## Daphnia magna APZ42_011714 (Glutathione transferase)

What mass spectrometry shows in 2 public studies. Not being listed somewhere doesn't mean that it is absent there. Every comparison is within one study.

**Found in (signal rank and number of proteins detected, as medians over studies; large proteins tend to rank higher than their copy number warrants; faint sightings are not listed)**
- gut; rank 240 of 5000 (1 study)
- whole body; rank 560 of 4400 (1 study)
- whole organism; rank 740 of 2300 (1 study)